Title: Proximity labelling around the formin FRM1 in Toxoplasma gondii tachyzoites

FRM1 is a formin, an actin-nucleating protein. In Toxoplasma gondii it sits at the preconoidal rings at the apical tip and supports actin polymerisation for gliding motility. Here FRM1 was endogenously fused to the biotin ligase TurboID in RH tachyzoites grown in human foreskin fibroblasts, and the parasites were given biotin for six hours before biotinylated proteins were captured on streptavidin beads. Pull-downs from the parental strain without TurboID are the background control.

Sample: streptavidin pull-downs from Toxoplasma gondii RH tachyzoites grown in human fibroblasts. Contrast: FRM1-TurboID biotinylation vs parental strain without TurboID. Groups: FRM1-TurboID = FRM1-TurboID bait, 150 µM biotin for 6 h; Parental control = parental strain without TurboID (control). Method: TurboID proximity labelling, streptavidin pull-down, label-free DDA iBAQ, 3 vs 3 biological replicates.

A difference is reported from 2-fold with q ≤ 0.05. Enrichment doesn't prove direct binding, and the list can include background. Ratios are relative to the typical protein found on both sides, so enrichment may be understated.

Of 123 proteins tested, 27 were enriched.

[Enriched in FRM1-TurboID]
TGGT1_216080 (Apical complex lysine methyltransferase): 180x; TGGT1_231630 (Alveolin domain containing intermediate filament IMC4): 160x; TGGT1_312630 (Putative anonymous antigen-1): 66x; TGGT1_221620 (Tubulin beta chain): 13x; TGGT1_284620 (Uncharacterized protein): 12x; TGGT1_273760 (Heat shock protein HSP70): 5.4x; TGGT1_230940 (Uncharacterized protein): 4.8x.

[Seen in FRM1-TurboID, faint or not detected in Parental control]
TGGT1_232340 (Protein phosphatase 2C domain-containing protein): 3/3 replicates; TGGT1_232410 (PDI family protein): 3/3 replicates; TGGT1_230210 (Alveolin domain containing intermediate filament IMC10): 3/3 replicates; TGGT1_251840 (Uncharacterized protein): 3/3 replicates; TGGT1_308860 (Uncharacterized protein): 3/3 replicates; TGGT1_258410 (Photosensitized INA-labeled protein PHIL1): 3/3 replicates; TGGT1_214180 (ENTH domain-containing protein): 3/3 replicates; TGGT1_313380 (Uncharacterized protein): 3/3 replicates; TGGT1_269410 (STEEP1 domain-containing protein): 3/3 replicates; TGGT1_210430 (DnaJ domain-containing protein): 3/3 replicates; TGGT1_263520 (Microtubule associated protein SPM1): 3/3 replicates.
TGGT1_293360 (Uncharacterized protein): 3/3 replicates; TGGT1_216000 (Alveolin domain containing intermediate filament IMC3): 3/3 replicates; TGGT1_245560 (Uncharacterized protein): 3/3 replicates; TGGT1_299190 (B-box zinc finger domain-containing protein): 3/3 replicates; TGGT1_271880 (B-box zinc finger domain-containing protein): 3/3 replicates; TGGT1_235380 (Uncharacterized protein): 3/3 replicates; TGGT1_286600 (Uncharacterized protein): 3/3 replicates; TGGT1_310070 (Putative methyltransferase): 3/3 replicates; TGGT1_462965 (Formin domain-containing protein): 3/3 replicates.

The apical complex lysine methyltransferase and the alveolin IMC4 show the largest measured fold enrichment. The list also contains other apical and cortical cytoskeleton proteins, including IMC10, PHIL1, the subpellicular microtubule protein SPM1 and beta-tubulin. Proximity labelling reports proteins near the bait, not necessarily direct binding partners.